# BOD1 (Biorientation of chromosomes in cell division protein 1) in Homo sapiens

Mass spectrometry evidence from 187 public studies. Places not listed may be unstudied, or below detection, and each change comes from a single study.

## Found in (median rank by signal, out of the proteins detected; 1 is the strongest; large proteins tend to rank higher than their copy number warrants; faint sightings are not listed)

2-cell embryo: no. 840 of 6100 (1 study)
IMR-90 cells: no. 1300 of 8800 (1 study)
MAST109 cells: no. 1800 of 8700 (1 study)
Mast97 cells: no. 1900 of 8700 (1 study)
KCNR cells: no. 2100 of 8700 (1 study)
stem cell-derived islets: no. 1700 of 4700 (1 study)
K029A cells: no. 2100 of 6300 (1 study)
embryonic stem cells: no. 2600 of 8900 (3 studies, 1800 to 4800)
mammary xenograft tumor (Homo sapiens with Mus musculus): no. 2600 of 8100 (1 study)
iPSC-derived midbrain progenitor cells: no. 2500 of 6700 (1 study)
neural progenitor cells: no. 2700 of 7300 (3 studies, 1800 to 3400)
germinal vesicle oocytes: no. 2500 of 6000 (1 study)
A2780 cells: no. 2900 of 7300 (3 studies, 1500 to 4900)
induced pluripotent stem cells: no. 3000 of 7800 (10 studies, middle half 2600 to 4100)
iPSC-derived dopaminergic neurons: no. 3300 of 8800 (1 study)
cerebral organoids: no. 3100 of 7800 (1 study)
HEK293T cells: no. 2900 of 6400 (17 studies, middle half 1700 to 3600)
melanoma cells: no. 3100 of 7400 (1 study)
MCF7 and T47D cells: no. 3200 of 7400 (1 study)
telencephalic organoids: no. 2900 of 5900 (1 study)
liver sinusoidal endothelial cells: no. 3200 of 6800 (1 study)
neurons: no. 3000 of 5800 (1 study)
double-positive cells: no. 3000 of 5800 (1 study)
MIA PaCa-2 cells: no. 3100 of 6100 (3 studies, 2800 to 4700)
SW480 cells: no. 3700 of 8500 (1 study)
low-grade serous ovarian carcinoma cell lines: no. 2900 of 5500 (1 study)
blastocyst: no. 3000 of 5800 (1 study)
H9 embryonic stem cells: no. 2700 of 4600 (1 study)
ABC-1 cells: no. 2300 of 3300 (1 study)
iPSC-derived cardiomyocytes: no. 3900 of 8800 (2 studies, 3600 to 4100)
MCF7 cells: no. 3600 of 7200 (7 studies, 2500 to 5000)
brain endothelial cells: no. 3900 of 8500 (1 study)
blood outgrowth endothelial cells: no. 3900 of 8300 (1 study)
BeWo b30 cells: no. 2700 of 4000 (1 study)
RCC4 cells: no. 3400 of 6300 (1 study)
endothelial colony forming cells: no. 4000 of 8300 (1 study)
dermal fibroblasts: no. 3300 of 5400 (2 studies, 3200 to 3400)
HEK293 cells: no. 3800 of 7200 (17 studies, middle half 3100 to 4400)
LM2 cells: no. 3800 of 7400 (1 study)
Jurkat cells: no. 3900 of 7600 (2 studies, 3700 to 4100)
aortic endothelial cells: no. 4200 of 8600 (1 study)
cardiac endothelial cells: no. 4100 of 8400 (1 study)
SNU-C5 cells (Homo sapiens with Escherichia coli): no. 4300 of 9100 (1 study)
iPSC-derived neuronal cells: no. 4000 of 7600 (1 study)
SNU-C5 cells: no. 4000 of 8000 (1 study)
kidney endothelial cells: no. 4200 of 8500 (1 study)
A375 cells: no. 3700 of 6800 (3 studies, 3400 to 4300)
renal proximal tubular epithelial cells (Homo sapiens with BK polyomavirus): no. 3700 of 6400 (1 study)
SK-N-BE(2)-C cells: no. 3200 of 4700 (1 study)
liver endothelial cells: no. 4200 of 8400 (1 study)
lung endothelial cells: no. 4300 of 8500 (1 study)
renal proximal tubular epithelial cells: no. 3700 of 6400 (1 study)
A549-ACE2 cells (Homo sapiens with Severe acute respiratory syndrome coronavirus 2): no. 3500 of 5400 (2 studies, 3400 to 3600)
A549-ACE2 cells (Homo sapiens with Severe acute respiratory syndrome-related coronavirus): no. 3600 of 5700 (1 study)
cultured adipocytes: no. 3600 of 6000 (1 study)
GAMG cells: no. 4100 of 7400 (1 study)
MD55A3 cells: no. 4200 of 7700 (1 study)
MDA-MB-231 cells: no. 4200 of 7700 (5 studies, 3400 to 5400)
MEL202 R625G-DEG cells: no. 4300 of 7900 (1 study)
HMC3 cells: no. 4300 of 8200 (1 study)
induced neurons: no. 4200 of 7600 (3 studies, 1300 to 5800)
GSC456 glioblastoma stem cells: no. 4100 of 7000 (1 study)
SH-SY5Y cells: no. 4600 of 8700 (7 studies, 1600 to 5500)
A549-ACE2 cells: no. 3600 of 5400 (2 studies, 3300 to 3900)
hTERT RPE-1 cells: no. 4300 of 7800 (2 studies, 3900 to 4800)
HUVEC: no. 4700 of 8900 (2 studies, 4100 to 5200)
QBI-293 cells: no. 4200 of 7000 (1 study)
lentoid bodies: no. 4700 of 8700 (1 study)
cholangiocytes: no. 4400 of 7500 (1 study)
PANC-1 cells: no. 4500 of 7800 (3 studies, 3500 to 5000)
dermal microvascular endothelial cells: no. 4100 of 6700 (2 studies, 3900 to 4300)
fibroblasts: no. 4400 of 7600 (1 study)
stem cell-derived cerebral organoids: no. 3800 of 5600 (1 study)
cancer cell lines: no. 4300 of 6900 (2 studies, 4000 to 4600)
H1299 cells: no. 4500 of 7500 (2 studies, 4400 to 4600)
U2OS cells: no. 4900 of 8700 (3 studies, 3500 to 6800)
iPSC-derived myoblasts: no. 4000 of 5700 (1 study)
Merkel cell carcinoma xenograft tumor (Homo sapiens with Mus musculus): no. 5400 of 11000 (1 study)
EBC-1 cells: no. 4400 of 7100 (1 study)
cultured breast cell line: no. 4400 of 6900 (1 study)
BT-549 cells: no. 4600 of 7500 (1 study)
HFFF-TERT fibroblasts (Homo sapiens with human cytomegalovirus): no. 4500 of 7300 (1 study)
A549 cells: no. 4600 of 7500 (10 studies, middle half 3800 to 5000)
mesangial cells: no. 4400 of 6800 (1 study)
articular chondrocytes: no. 4600 of 7200 (1 study)
HPAC cells: no. 4200 of 6100 (1 study)
EA.hy926 cells: no. 4800 of 7900 (2 studies, 3900 to 5700)
A549 cells (Homo sapiens with Simian adenovirus Y25 with Severe acute respiratory syndrome coronavirus 2): no. 4300 of 6400 (1 study)
OV231 cells: no. 4600 of 7200 (1 study)
iPSC-derived cardiac cells: no. 4500 of 6800 (1 study)
head and neck squamous cell carcinoma tumor: no. 5300 of 9200 (1 study)
Hep3B2.1-7 cells: no. 4500 of 6600 (1 study)
embryoid bodies: no. 5400 of 9500 (1 study)
SNU-423 cells: no. 4500 of 6600 (1 study)
Flp-In 293 cells: no. 4900 of 7700 (1 study)
HAP1 cells: no. 4800 of 7100 (3 studies, 2700 to 5000)
prostate cancer cells: no. 5600 of 9600 (1 study)
SK-MEL-28 cells: no. 6000 of 11000 (1 study)
Huh7 cells: no. 5500 of 9000 (4 studies, 3400 to 6800)
THP-1 macrophages: no. 4900 of 7100 (1 study)
THP-1 macrophages (Homo sapiens with Vaccinia virus): no. 5000 of 7200 (1 study)
medulloblastoma: no. 5400 of 8200 (1 study)
HEK293 Flp-In cells: no. 5500 of 8400 (1 study)
PC-3 cells: no. 5400 of 8300 (2 studies, 4600 to 6200)
medulloblastoma tumor: no. 5400 of 8300 (1 study)
SW1463 cells: no. 5600 of 8600 (1 study)
iPSC-derived astrocytes (Homo sapiens with JC polyomavirus): no. 5200 of 7600 (1 study)
iPSC-derived neural cells: no. 5700 of 8300 (1 study)
HaCaT cells: no. 5700 of 8400 (1 study)
ARPE-19 cells: no. 5700 of 8300 (1 study)
foreskin fibroblasts: no. 5900 of 8800 (1 study)
T-REx-293 cells: no. 6200 of 8900 (1 study)
HCT116 cells: no. 6900 of 11000 (1 study)
MDA-MB-468 cells: no. 7000 of 11000 (1 study)
1321N1 cells: no. 7100 of 11000 (1 study)

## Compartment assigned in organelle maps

cytosol, including cytoskeleton: HCC827 cells, NCI-H322 cells
cytosol: HEK293 cells, SGBS preadipocytes
endoplasmic reticulum (UniProt gives cytoplasm and cytoskeleton): A549 cells

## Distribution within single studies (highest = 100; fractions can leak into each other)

MCF7 cells 100, LCC2 cells 99, BT-549 cells 89, HCC1187 cells 66, down to HCC70 cells 50
MDA-MB-157 cells 100, CAL-51 cells 96, MCF7 cells 96, T47D cells 87, down to SUM149PT cells 48
HEK293T cells 100, SK-N-AS cells 47, CAL-33 cells 43, Jurkat cells 27
HEK293T cells 100, RPE1 cells 47, U2OS cells 46, HCT116 cells 38
SNU-182 cells 100, HLF cells 91, PH5CH hepatocytes 82, Huh7 cells 78, down to SNU-387 cells 44
MIA PaCa-2 cells 100, PANC-1 cells 77, HPAC cells 48, SW1990 cells 24, down to AsPC-1 cells 21
SNU-182 cells 100, HLF cells 91, PH5CH cells 81, Huh7 cells 79, down to PH5CM-LTb1 cells 37
fractions of neural stem cells: cytosol 100, whole 79, nucleus 46

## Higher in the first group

3D culture vs 2D adherent culture, control shGFP cells — human A673 Ewing sarcoma cells — 1.4-fold (n=3)
CB039 (24 h) vs DMSO — human HCT-116 colon cancer cells — 1.7-fold (n=4)
indisulam (24 h) vs DMSO — human HCT116 cells — 3.9-fold (n=6)
alternative oxidase expression vs none, in COX4I1/COX4I2 knockout cells — human HEK293 cells — 2.1-fold (n=3, technical repeats)
iPSC 201B7 vs parental dermal fibroblasts — human induced pluripotent stem cells 201B7 vs human dermal fibroblasts HDF1388 in culture — 1.6-fold (n=3)
chronic BRAF-inhibitor resistant vs parental, both DMSO-treated — human K029A melanoma cells — 1.5-fold (n=3)
pitavastatin plus GGPP vs pitavastatin alone, in BRAF-inhibitor resistant cells — human K029A melanoma cells — 1.3-fold (n=3)
differentiation day 2 (48 h) vs proliferating myoblasts (day -1) — immortalized human KM155C25 skeletal muscle satellite cells — 1.3-fold (n=3)
differentiation day 3 (72 h) vs proliferating myoblasts (day -1) — immortalized human KM155C25 skeletal muscle satellite cells — 1.3-fold (n=3)
differentiated vs undifferentiated, wild type — human SH-SY5Y neuroblastoma cells — 1.6-fold (n=3)

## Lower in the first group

SARS-CoV-2 infection (24 h) vs mock — human A549-ACE2 cells — 1.6-fold (n=4)
day 70 vs day 0 of differentiation — human cerebral organoids derived from stem cells — 1.4-fold (n=4)
day 120 vs day 0 of differentiation — human cerebral organoids derived from stem cells — 1.7-fold (n=4)
cortical organoids (IDMA medium) vs undifferentiated iPSCs — 10-week cortical organoids differentiated from human induced pluripotent stem cells vs human induced pluripotent stem cells (UCLiOO017-A-1 line) — 3.1-fold (n=3)
embryoid body differentiation vs undifferentiated stem cells — embryoid bodies differentiated from human HS980 embryonic stem cells vs human HS980 embryonic stem cells — 1.4-fold (n=3)
5 µM FRB44 vs untreated — patient-derived GNS166 glioma stem cells cultured as adherent neural stem cell cultures — 1.7-fold (n=4)
gefitinib-resistant HCC827/GR vs parental HCC827 — human HCC827 lung adenocarcinoma cells — 2-fold (n=3)
auxin-induced UPF1 depletion (18 h) vs DMSO — human HCT116 cells with auxin-inducible degron-tagged UPF1 — 1.7-fold (n=5)
auxin-induced UPF1 depletion (24 h) vs DMSO — human HCT116 cells with auxin-inducible degron-tagged UPF1 — 2.2-fold (n=4)
hypoxia (1% O2, 1 week) vs normoxia (21% O2) — human HEK293 wild-type cells — 1.8-fold (n=3)
NDUFB10 knockout vs wild type — human HEK293T cells — 3.1-fold (n=3)
MG132 vs DMSO in complete medium — human HEK293T cells — 1.7-fold (n=4)
MG132 vs DMSO in cysteine-free medium — human HEK293T cells — 1.6-fold (n=4)
diclofenac vs DMSO vehicle — human HepG2 hepatoma cells — 2.4-fold (n=3)
MERS-CoV infection (24 h) vs mock — human Huh7 hepatoma cells — 1.3-fold (n=3)
Ngn2-induced neurons (18 days) vs hiPSCs — human hiPSC-derived Ngn2-induced neurons vs human hiPSCs — 2.8-fold (n=2)
day 1 vs day 0 of neuronal differentiation — H9 human embryonic stem cells differentiating into induced neurons by NGN2 induction — 1.4-fold (n=2)
day 2 vs day 0 of neuronal differentiation — H9 human embryonic stem cells differentiating into induced neurons by NGN2 induction — 1.6-fold (n=2)
day 4 vs day 0 of neuronal differentiation — H9 human embryonic stem cells differentiating into induced neurons by NGN2 induction — 1.3-fold (n=2)
day 6 vs day 0 of neuronal differentiation — H9 human embryonic stem cells differentiating into induced neurons by NGN2 induction — 1.3-fold (n=2); this study has 3 more such comparisons
day 7 of neuronal induction vs undifferentiated iPSCs — human iPSC-derived cells carrying doxycycline-inducible NGN2, cultured feeder-free — 2.7-fold (n=3)
day 14 of neuronal induction vs undifferentiated iPSCs — human iPSC-derived cells carrying doxycycline-inducible NGN2, cultured feeder-free — 3-fold (n=3)
day 5 vs day 0 of doxycycline-induced NGN3 differentiation — human NGN3-inducible iPSC-derived neurons (NGN3m line) differentiated in culture — quantified only in Day 0 (n=3)
day 5 vs day 3 of doxycycline-induced NGN3 differentiation — human NGN3-inducible iPSC-derived neurons (NGN3m line) differentiated in culture — quantified only in Day 3 (n=3)
day 4 of differentiation vs day 0 iPSCs — human Ff-I01 iPSCs differentiated into hepatocyte-like cells in 2D culture — 3.4-fold (n=2)
day 7 of differentiation vs day 0 iPSCs — human Ff-I01 iPSCs differentiated into hepatocyte-like cells in 2D culture — 3.1-fold (n=3)
day 9 of differentiation vs day 0 iPSCs — human Ff-I01 iPSCs differentiated into hepatocyte-like cells in 2D culture — 3-fold (n=3)
day 11 of differentiation vs day 0 iPSCs — human Ff-I01 iPSCs differentiated into hepatocyte-like cells in 2D culture — 2.5-fold (n=3); this study has 3 more such comparisons
pitavastatin (24 h) vs DMSO, in BRAF-inhibitor resistant cells — human K029A melanoma cells — 1.3-fold (n=3)
STARD7 shRNA knockdown vs control shRNA — human MCF7 breast cancer cells — 2.3-fold (n=3)
day 59 duct-like organoids vs day 13 pancreatic progenitors — pancreatic cells differentiated in vitro from human embryonic stem cell line HUES8 — 1.3-fold (n=3)
day 3 vs day 0 of neuronal induction, 2D culture — human ReNcell neural stem cells differentiated into neurons — 1.5-fold (n=2)
day 8 vs day 0 of neuronal induction, 2D culture — human ReNcell neural stem cells differentiated into neurons — 1.5-fold (n=2)
day 18 vs day 0 of neuronal induction, 2D culture — human ReNcell neural stem cells differentiated into neurons — 1.5-fold (n=2)
day 3 vs day 0 of neuronal induction, 3D culture — human ReNcell neural stem cells differentiated into neurons — 1.3-fold (n=2); this study has 2 more such comparisons
day 60 vs day 40 — intact dorsal forebrain-enriched telencephalic organoids grown from human H9 embryonic stem cells — 1.3-fold (n=3)
1 nM R1881 for 28 h vs DMSO — human VCaP prostate cancer cells after 2 days in hormone-deprived medium — 1.6-fold (n=3)

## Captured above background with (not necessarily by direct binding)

H1.2 pull-down vs empty beads — Strep-Tactin pull-downs from human HEK293T cell lysate — 9.6-fold (n=3)
H1.2 pull-down vs beads only — Strep-tag pull-downs from human HEK293T cell lysate with recombinant H1.2 bait vs Strep-tag pull-downs from human HEK293T cell lysate with no bait protein — 6.2-fold (n=3)

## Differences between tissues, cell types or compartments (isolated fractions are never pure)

foreskin fibroblasts vs HS980 embryonic stem cells — Homo sapiens — 1.7-fold lower (n=3)
nucleus vs whole cell input — human neural stem cells — 1.7-fold lower (n=4)
nucleus vs cytosol — human neural stem cells — 2.1-fold lower (n=4)